Protein content of cultured Paracoccidioides brasiliensis Pb18 yeasts, including yeasts recovered from mouse lung granulomas (rows 1–359 of 1798)

Paracoccidioides brasiliensis is a thermally dimorphic fungus that causes paracoccidioidomycosis, a systemic mycosis of Latin America, and grows as a yeast at body temperature. In the host it is contained within granulomas. Yeasts recovered from lung granulomas of C57BL/6 mice 8 and 12 weeks after infection were grown in BHI and then Fava Netto medium, and their whole-cell proteins were measured together with those of control yeasts from the culture used for infection. This page pools all of these cultures.

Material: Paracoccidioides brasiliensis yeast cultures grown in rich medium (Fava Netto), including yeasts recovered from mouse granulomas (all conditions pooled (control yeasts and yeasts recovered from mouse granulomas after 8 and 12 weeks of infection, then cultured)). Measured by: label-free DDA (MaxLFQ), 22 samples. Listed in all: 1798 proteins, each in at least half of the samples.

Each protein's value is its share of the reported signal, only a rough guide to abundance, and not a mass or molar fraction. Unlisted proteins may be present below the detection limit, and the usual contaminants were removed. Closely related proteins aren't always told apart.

Rank	Gene name	Description	Amount (ppm)
1	PADG_00692	Elongation factor 1-alpha	23000
2	PADG_06978	Cytochrome c	21000
3	PADG_04059	2-phosphoglycerate dehydratase	18000
4	PADG_02411	Glyceraldehyde-3-phosphate dehydrogenase	17000
5	PADG_05504	Thioredoxin	14000
6	PADG_08369	Hsp60-like protein	13000
7	PADG_08118	Hsp72-like protein	11000
8	PADG_01440	Mitochondrial thiamine pyrophosphate carrier 1	11000
9	PADG_03095	Thioredoxin domain-containing protein	10000
10	PADG_07715	Hsp90-like protein	10000
11	PADG_08402	Uncharacterized protein	9300
12	PADG_04288	Uncharacterized protein	9100
13	PADG_08349	ATP synthase subunit beta	8600
14	PADG_07210	Malate dehydrogenase	8400
15	PADG_00446	NMO domain-containing protein	7800
16	PADG_01896	Phosphoglycerate kinase	7100
17	PADG_06429	Ketol-acid reductoisomerase, mitochondrial	7000
18	PADG_04710	Citrate synthase	6900
19	PADG_02592	Cytochrome b5 heme-binding domain-containing protein	6100
20	PADG_08125	Elongation factor 2	6000
21	PADG_08054	Malate dehydrogenase	6000
22	PADG_02561	ATP synthase subunit alpha	5900
23	PADG_04718	2-methylcitrate dehydratase	5500
24	PADG_07524	Nucleoside diphosphate kinase	5300
25	PADG_06766	mitochondrial processing peptidase	5100
26	PADG_12077	Actin	5000
27	PADG_00430	Hsp7-like protein	4900
28	PADG_05032	CS domain-containing protein	4800
29	PADG_08263	Mitochondrial outer membrane protein porin	4500
30	PADG_06265	Elongation factor 1-gamma	4400
31	PADG_05907	Histone H2B	4200
32	PADG_11845	Aconitate hydratase, mitochondrial	4100
33	PADG_08368	Actin-depolymerizing factor 1	4000
34	PADG_02900	Tubulin beta chain	4000
35	PADG_04440	14_3_3 domain-containing protein	3900
36	PADG_02652	RRM domain-containing protein	3800
37	PADG_07615	Cellulase domain-containing protein	3500
38	PADG_07749	NAD(P)H:quinone oxidoreductase, type IV	3500
39	PADG_00656	Non-histone chromosomal protein 6	3400
40	PADG_03562	Endoplasmic reticulum chaperone BiP	3300
41	PADG_02967	PH domain-containing protein	3300
42	PADG_07888	Eukaryotic translation initiation factor 5A	3300
43	PADG_04729	ATP synthase subunit d, mitochondrial	3300
44	PADG_05081	Aldehyde dehydrogenase	3200
45	PADG_00451	Glucose-6-phosphate isomerase	3200
46	PADG_01363	ACB domain-containing protein	3100
47	PADG_00995	Ubiquitin-40S ribosomal protein S27a	3100
48	PADG_06488	PPIase cyclophilin-type domain-containing protein	3000
49	PADG_04570	Branched-chain-amino-acid aminotransferase	3000
50	PADG_00668	Fructose-bisphosphate aldolase	3000
51	PADG_01372	Mannitol-1-phosphate 5-dehydrogenase	2900
52	PADG_02896	EF1_GNE domain-containing protein	2900
53	PADG_02446	60S acidic ribosomal protein P2	2800
54	PADG_03559	Cytochrome b5 heme-binding domain-containing protein	2800
55	PADG_04817	SCP2 domain-containing protein	2700
56	PADG_04604	Transketolase	2700
57	PADG_00324	Catalase	2600
58	PADG_01886	Adenosylhomocysteinase	2500
59	PADG_08615	Tropomyosin	2500
60	PADG_07946	Thioredoxin domain-containing protein	2500
61	PADG_04810	GTP-binding nuclear protein	2500
62	TAH18	NADPH-dependent diflavin oxidoreductase 1	2500
63	PADG_08244	60S acidic ribosomal protein P1	2400
64	PADG_02555	RRM domain-containing protein	2400
65	PADG_04494	Uncharacterized protein	2400
66	PADG_00422	RRM domain-containing protein	2400
67	PADG_05798	SsDNA binding protein	2400
68	PADG_04379	STI1 domain-containing protein	2400
69	PADG_05906	Histone H2A	2400
70	PADG_08651	Peroxisomal hydratase-dehydrogenase-epimerase	2300
71	PADG_08394	Cytochrome b-c1 complex subunit 2, mitochondrial	2300
72	PADG_12076	Actin	2300
73	PADG_00183	Profilin	2300
74	PADG_04501	Cytochrome b-c1 complex subunit 7	2300
75	PADG_03580	Beta-lactamase domain-containing protein	2300
76	PADG_07953	Peptidyl-prolyl cis-trans isomerase	2300
77	PADG_12323	Peptidyl-prolyl cis-trans isomerase	2200
78	PADG_08387	Citrate synthase	2200
79	PADG_04730	Alpha-NAC	2200
80	PADG_04657	Nascent polypeptide-associated complex subunit beta	2200
81	PADG_07789	ATP synthase subunit delta, mitochondrial	2200
82	PADG_11111	NTF2 domain-containing protein	2200
83	PADG_05203	Peptidyl-prolyl cis-trans isomerase	2100
84	PADG_02785	Hsp88-like protein	2100
85	PADG_05750	Cytochrome c oxidase subunit 6, mitochondrial	2100
86	PADG_02598	Probable beta-glucosidase btgE	2100
87	PADG_06906	Triosephosphate isomerase	2100
88	PADG_02761	Hsp75-like protein	2100
89	PADG_01949	Elongation factor Tu	2100
90	PADG_02764	Thioredoxin-like fold domain-containing protein	2100
91	PADG_03203	BAR domain-containing protein	2100
92	PADG_04175	Inorganic diphosphatase	2000
93	PADG_03825	NAD-specific glutamate dehydrogenase	2000
94	PADG_05277	Serine hydroxymethyltransferase	2000
95	PADG_07420	Transaldolase	2000
96	PADG_06568	Translationally-controlled tumor protein homolog	2000
97	PADG_04307	RRM domain-containing protein	2000
98	PADG_04912	Redoxin domain-containing protein	1900
99	PADG_06692	Mitochondrial thiamine pyrophosphate carrier 1	1900
100	PADG_04056	14-3-3 family protein epsilon	1900
101	PADG_03163	Peroxidase	1900
102	PADG_03841	Protein disulfide-isomerase	1900
103	PADG_08328	5-methyltetrahydropteroyltriglutamate--homocysteine S-methyltransferase	1900
104	PADG_02338	DUF6699 domain-containing protein	1800
105	PADG_01209	Probable enoyl-CoA hydratase, mitochondrial	1800
106	PADG_02828	Ribosomal protein	1800
107	PADG_02063	Pyruvate dehydrogenase (Acetyl-transferring) E1 component, alpha subunit	1800
108	PADG_02578	ATP synthase subunit 4, mitochondrial	1800
109	PADG_07081	Probable electron transfer flavoprotein subunit alpha	1800
110	PADG_06382	acetyl-CoA C-acetyltransferase	1800
111	PADG_01407	40S ribosomal protein	1800
112	PADG_01711	Aha1_N domain-containing protein	1700
113	PADG_07134	Histone H4	1700
114	PADG_04672	ATP-dependent RNA helicase SUB2	1700
115	PADG_04249	Isocitrate dehydrogenase	1700
116	PADG_07813	ATP synthase subunit gamma	1600
117	PADG_11379	60S ribosomal protein L5	1600
118	PADG_08391	Plasma membrane ATPase	1600
119	PADG_07422	Uncharacterized protein	1600
120	PADG_00317	Succinate--CoA ligase	1600
121	PADG_02751	acetyl-CoA C-acetyltransferase	1600
122	PADG_00942	40S ribosomal protein S7	1600
123	PADG_07819	GH16 domain-containing protein	1600
124	PADG_00354	40S ribosomal protein S17	1500
125	RPS1	Small ribosomal subunit protein eS1	1500
126	PADG_08605	40S ribosomal protein S28	1500
127	PADG_00529	Glutaredoxin	1500
128	PADG_06494	Dihydrolipoyl dehydrogenase	1500
129	PADG_04397	Cytochrome c oxidase subunit 4, mitochondrial	1500
130	PADG_11679	Proliferating cell nuclear antigen	1500
131	PADG_01565	Calnexin	1500
132	PADG_11711	RNA helicase	1500
133	PADG_07042	ATP synthase subunit 5, mitochondrial	1500
134	PADG_04588	60S ribosomal protein L22	1500
135	PADG_00001	Peptidyl-prolyl cis-trans isomerase	1500
136	PADG_03654	DNA damage-responsive protein 48	1500
137	PADG_07884	Polyadenylate-binding protein	1500
138	PADG_02726	Cysteine synthase	1400
139	PADG_01404	Aspartate aminotransferase	1400
140	PADG_06805	Short/branched chain specific acyl-CoA dehydrogenase, mitochondrial	1400
141	PADG_04603	Spermidine synthase	1400
142	PADG_07606	D-xylose reductase	1400
143	PADG_02833	ADP-ribosylation factor	1400
144	PADG_06740	Aldedh domain-containing protein	1400
145	PADG_00634	Vacuolar protease A	1300
146	PADG_01278	Pyruvate kinase	1300
147	PADG_02683	UV excision repair protein RAD23	1300
148	PADG_03522	S-methyl-5-thioadenosine phosphorylase	1300
149	PADG_12152	ATP synthase subunit g	1300
150	PADG_08602	40S ribosomal protein S2	1300
151	PADG_06336	Reticulon-like protein	1300
152	PADG_02181	HAD superfamily hydrolase	1300
153	PADG_07803	60S ribosomal protein L12	1300
154	PADG_02214	4-aminobutyrate aminotransferase	1300
155	PADG_00246	Pyruvate dehydrogenase E1 component subunit beta	1300
156	PADG_05111	Serine hydroxymethyltransferase	1300
157	PADG_02637	E2 ubiquitin-conjugating enzyme	1300
158	PADG_08696	GPR/FUN34 family protein	1300
159	PADG_00128	Tubulin alpha chain	1300
160	PADG_06313	40S ribosomal protein S18	1300
161	PADG_05402	Uncharacterized protein	1300
162	PADG_03015	GPI anchored serine-threonine rich protein	1300
163	PADG_00443	6-hydroxymethyl-7,8-dihydropterin pyrophosphokinase	1300
164	PADG_08342	GTP-binding protein ypt1	1300
165	PADG_01687	acetyl-CoA C-acyltransferase	1200
166	PADG_05721	Ribos_L4_asso_C domain-containing protein	1200
167	PADG_05436	Cytochrome b-c1 complex subunit Rieske, mitochondrial	1200
168	PADG_03984	D-fructose-6-phosphate amidotransferase	1200
169	PADG_11319	Mitochondrial zinc maintenance protein 1, mitochondrial	1200
170	PADG_04099	5-aminoimidazole-4-carboxamide ribonucleotide formyltransferase	1200
171	PADG_05628	Protein disulfide-isomerase domain	1200
172	PADG_01847	PHB domain-containing protein	1200
173	PADG_00211	NTP_transf_9 domain-containing protein	1200
174	CPYA	Carboxypeptidase Y homolog A	1200
175	PADG_11132	Phosphoglucomutase	1200
176	PADG_06048	40S ribosomal protein S27	1200
177	PADG_00824	HABP4_PAI-RBP1 domain-containing protein	1200
178	PADG_11413	Ribosomal_L6 domain-containing protein	1200
179	PADG_05703	Uncharacterized protein	1200
180	PADG_07583	40S ribosomal protein S21	1200
181	PADG_01483	Isocitrate lyase	1200
182	PADG_03194	acetyl-CoA C-acyltransferase	1200
183	PADG_03315	40S ribosomal protein S4	1200
184	PADG_04934	RRM domain-containing protein	1200
185	PADG_02056	Ribosomal protein L7/L12	1200
186	PADG_08589	t-SNARE coiled-coil homology domain-containing protein	1200
187	PADG_04030	60S acidic ribosomal protein P0	1200
188	PADG_12324	40S ribosomal protein S19	1200
189	PADG_07105	Arginyl-tRNA synthetase	1200
190	PADG_01228	3-hydroxybutyryl-CoA dehydrogenase	1200
191	PADG_04869	HIT domain-containing protein	1100
192	PADG_00714	Pyruvate decarboxylase	1100
193	PADG_08715	Ribosomal_L28e domain-containing protein	1100
194	PADG_00405	GMC_OxRdtase_N domain-containing protein	1100
195	PADG_06811	Amidase	1100
196	PADG_00052	Succinate dehydrogenase [ubiquinone] flavoprotein subunit, mitochondrial	1100
197	PADG_06838	40S ribosomal protein S5	1100
198	PADG_00999	CAP20	1100
199	ADK1	Adenylate kinase	1100
200	PADG_08465	Fumarylacetoacetase	1100
201	PADG_05883	60S ribosomal protein L25	1100
202	PADG_11347	RRM domain-containing protein	1100
203	PADG_02260	Succinate--CoA ligase	1100
204	PADG_04993	ATP citrate synthase	1000
205	PADG_02352	HMA domain-containing protein	1000
206	PADG_03068	YeeE/YedE family integral membrane protein	1000
207	PADG_12401	Cytochrome c1, heme protein, mitochondrial	1000
208	PADG_11227	60S ribosomal protein L13	1000
209	PADG_01243	Rab GDP dissociation inhibitor	1000
210	PADG_02206	J domain-containing protein	1000
211	PADG_01621	Aspartate aminotransferase	1000
212	PADG_01427	40S ribosomal protein S12	1000
213	RPS0	Small ribosomal subunit protein uS2	1000
214	PADG_05837	E3 ubiquitin ligase complex SCF subunit	1000
215	PADG_07370	methylcrotonoyl-CoA carboxylase	1000
216	PADG_06033	NIPSNAP domain-containing protein	1000
217	PADG_03977	Isocitrate dehydrogenase	990
218	PADG_05517	Rho GDP-dissociation inhibitor	990
219	PADG_08152	Cytochrome c oxidase assembly factor 6	990
220	PADG_07249	Coronin	980
221	PADG_02445	40S ribosomal protein S15	970
222	PADG_06726	60S ribosomal protein L17	970
223	PADG_03872	NADH-cytochrome b5 reductase	970
224	PADG_00434	AMP-binding domain-containing protein	970
225	PADG_06515	Mitochondrial glycoprotein	960
226	PADG_07418	Superoxide dismutase	960
227	PADG_01079	RRM domain-containing protein	960
228	PADG_04213	Tyrosinase copper-binding domain-containing protein	960
229	PADG_04439	ATPase inhibitor, mitochondrial	950
230	PADG_06080	Uncharacterized protein	950
231	PADG_04939	Succinyl-CoA:3-ketoacid-coenzyme A transferase	950
232	PADG_01954	Superoxide dismutase	950
233	PADG_04312	UDP-N-acetylglucosamine diphosphorylase	940
234	PADG_00688	F-type H+-transporting ATPase subunit H	940
235	PADG_05034	RRM domain-containing protein	940
236	PADG_11950	RanBD1 domain-containing protein	930
237	PADG_01963	Glycine cleavage system H protein	930
238	PADG_04795	Deubiquitination-protection protein dph1	920
239	PADG_01564	Methylmalonate-semialdehyde dehydrogenase (CoA acylating)	920
240	PADG_05340	RRM domain-containing protein	920
241	PADG_06680	40S ribosomal protein S22	920
242	PADG_01706	Fructose-bisphosphatase	920
243	PADG_03020	Alanine--glyoxylate aminotransferase	910
244	PADG_02908	Ubiquitin-like domain-containing protein	900
245	PADG_07031	Hydroxymethylglutaryl-CoA lyase	900
246	PADG_00888	Citrulline--aspartate ligase	890
247	PADG_04092	Peptidyl-prolyl cis-trans isomerase	890
248	PADG_04420	Peptide-methionine (S)-S-oxide reductase	890
249	PADG_08265	Methionine aminopeptidase 2	890
250	PADG_05344	Thioredoxin domain-containing protein	880
251	PADG_07120	Annexin	880
252	PADG_03118	Glucose-6-phosphate 1-epimerase	880
253	PADG_03789	Prohibitin	870
254	PADG_04709	Isocitrate lyase	870
255	PADG_06995	Cytochrome c oxidase subunit	870
256	PADG_12365	40S ribosomal protein S8	870
257	PADG_05947	Nicotinate-nucleotide pyrophosphorylase [carboxylating]	870
258	cox2	Cytochrome c oxidase subunit 2	870
259	PADG_05683	Cell division control protein 48	870
260	PADG_11401	Uncharacterized protein	860
261	PADG_07416	Probable endonuclease LCL3	860
262	PADG_05491	ADF-H domain-containing protein	850
263	PADG_03221	Peptidase_M3 domain-containing protein	840
264	PADG_00778	Uncharacterized protein	840
265	PADG_00937	Vacuolar protein sorting-associated protein 21	840
266	PADG_00612	60S ribosomal protein L27	830
267	PADG_02914	Aminomethyltransferase	830
268	PADG_06182	WD_REPEATS_REGION domain-containing protein	820
269	PADG_03317	Sorting nexin-3	820
270	PADG_00513	AMP-binding enzyme	820
271	PADG_07771	6-phosphogluconolactonase	810
272	PADG_04994	ATP citrate synthase	810
273	PADG_06992	GrpE protein homolog	810
274	PADG_01387	60S ribosomal protein L7	800
275	PADG_07213	Acetyltransferase component of pyruvate dehydrogenase complex	800
276	PADG_03219	Calmodulin	800
277	PADG_01823	Mitochondrial thiamine pyrophosphate carrier 1	800
278	PADG_02569	Yeast cell wall synthesis Kre9/Knh1-like N-terminal domain-containing protein	800
279	PADG_06502	40S ribosomal protein S20	790
280	PADG_02845	CORD and CS domain-containing protein	790
281	PADG_02030	Hsp90 chaperone protein kinase-targeting subunit	790
282	PADG_04702	Malate synthase	780
283	PADG_05356	Isochorismatase domain-containing protein	770
284	PADG_01762	Oxoglutarate dehydrogenase (Succinyl-transferring), E1 component	770
285	PADG_01455	K Homology domain-containing protein	770
286	PADG_04937	NADH-ubiquinone oxidoreductase 213 kDa subunit	770
287	PADG_11981	H(+)-transporting two-sector ATPase	760
288	PADG_08337	GTP-binding protein rhoA	760
289	PADG_07907	Pyruvate decarboxylase	760
290	PADG_00333	40S ribosomal protein S16	760
291	PADG_03073	Nuclear movement protein nudC	750
292	PADG_05109	Phosphoglycerate mutase (2,3-diphosphoglycerate-independent)	750
293	PADG_04374	UTP--glucose-1-phosphate uridylyltransferase	750
294	PADG_08048	CCT-beta	740
295	PADG_01530	Guanine nucleotide-binding protein subunit beta-like protein	740
296	PADG_05085	Multifunctional fusion protein	740
297	PADG_08119	Fumarate hydratase	740
298	PADG_02022	Clathrin light chain	740
299	PADG_01914	60S ribosomal protein L35	730
300	PADG_04034	Chaperone DnaJ	730
301	PADG_02805	Isocitrate dehydrogenase	730
302	PADG_00171	L-lactate dehydrogenase (cytochrome)	730
303	PADG_05341	Fimbrin	730
304	PADG_04192	Mitochondrial phosphate carrier protein 2	720
305	PADG_07508	Phosphatidylinositol transfer protein SFH5	720
306	PADG_04614	Prohibitin	720
307	PADG_03612	Uncharacterized protein	710
308	PADG_11833	CN hydrolase domain-containing protein	710
309	PADG_05783	(2E,6E)-farnesyl diphosphate synthase	710
310	PADG_05538	Actin-related protein 3	710
311	PADG_02557	Uncharacterized protein	710
312	PADG_03466	3-hydroxyisobutyrate dehydrogenase	710
313	PADG_07689	RRM domain-containing protein	710
314	PADG_02759	RRF domain-containing protein	710
315	PADG_08239	CBS domain-containing protein	710
316	PADG_06546	Aminopeptidase	700
317	PADG_00832	Adenylosuccinate synthetase	700
318	PADG_00604	Phosphoacetylglucosamine mutase	700
319	PADG_02343	MYG1 protein	690
320	PADG_07435	L-xylulose reductase	690
321	PADG_01605	Polyubiquitin	690
322	PADG_01755	Superoxide dismutase	690
323	PADG_07929	Ubiquitin carboxyl-terminal hydrolase	690
324	PADG_06756	Histidine biosynthesis trifunctional protein	690
325	PADG_00541	Translation machinery-associated protein 7	690
326	PADG_04613	Cytochrome b-c1 complex subunit 8	680
327	PADG_07950	Phosphotransferase	680
328	PADG_12148	NADH-ubiquinone oxidoreductase 78 kDa subunit, mitochondrial	680
329	PADG_07264	Stress-response A/B barrel domain-containing protein	680
330	PADG_08269	MSP domain-containing protein	670
331	PADG_04516	Glutamate dehydrogenase	660
332	PADG_00765	Hsp98-like protein	660
333	PADG_01100	Uracil phosphoribosyltransferase	660
334	PADG_05183	Grx4 family monothiol glutaredoxin	650
335	PADG_06289	TIGR00730 family protein	650
336	PADG_02017	Calmodulin	650
337	PADG_05904	Dihydrolipoyllysine-residue succinyltransferase	650
338	PADG_04731	KOW domain-containing protein	650
339	PADG_02249	60S ribosomal protein L2	650
340	PADG_08367	Cytochrome c oxidase polypeptide V	650
341	PADG_03627	Transket_pyr domain-containing protein	650
342	PADG_02359	Septin-type G domain-containing protein	640
343	PADG_01114	Importin subunit alpha	640
344	PADG_07654	NADH-ubiquinone oxidoreductase 49 kDa subunit, mitochondrial	640
345	PADG_12105	Mitochondrial import receptor subunit tom-70	640
346	PADG_05338	60S ribosomal protein L18-B	640
347	PADG_03671	L-dopachrome isomerase	640
348	PADG_04866	S10_plectin domain-containing protein	640
349	PADG_06956	Vacuolar proton pump subunit B	630
350	PADG_03943	Phosphomannomutase	630
351	PADG_00366	NAD(P)-bd_dom domain-containing protein	630
352	PADG_08399	GTP-binding protein ypt3	620
353	PADG_02057	T-complex protein 1 subunit theta	620
354	PADG_02246	Adenosine kinase	620
355	PADG_01677	Acetyl-coenzyme A synthetase	620
356	MIC60	MICOS complex subunit MIC60	620
357	PADG_07782	Deoxyuridine 5-triphosphate nucleotidohydrolase	620
358	PADG_05714	Septin-type G domain-containing protein	610
359	PADG_08304	Acetohydroxy-acid synthase small subunit	610

The most abundant proteins are the core of an actively growing fungal cell: translation elongation factors, glycolytic enzymes (enolase, glyceraldehyde-3-phosphate dehydrogenase, phosphoglycerate kinase, aldolase) and heat shock chaperones of the Hsp60, Hsp70 and Hsp90 families. Respiratory and TCA-cycle proteins also rank high, including cytochrome c, ATP synthase subunits, citrate synthase, malate dehydrogenase and aconitase. Values are each protein's share of the total measured protein intensity, not absolute amounts. Because every yeast was cultured before analysis, this reflects growth in rich medium rather than the state of the fungus inside the granuloma.